**PE 22:1_18:2**

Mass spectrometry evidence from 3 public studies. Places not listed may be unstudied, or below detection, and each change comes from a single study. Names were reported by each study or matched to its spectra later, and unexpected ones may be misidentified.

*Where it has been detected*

skeletal muscle (Danio rerio): 1 study
MIA PaCa-2 cells (Homo sapiens): 1 study
PANC-1 cells (Homo sapiens): 1 study
brown adipose tissue (Mus musculus): 1 study
ear skin (Mus musculus): 1 study
liver (Mus musculus): 1 study
skeletal muscle (Mus musculus): 1 study

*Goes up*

ear skin of 8-10 week old male C57BL/6J mice | Fads2 knockout vs wild type | 1.7-fold (n=3)
skeletal muscle of 8-10 week old male C57BL/6J mice | Fads2 knockout vs wild type | 1.9-fold (n=3)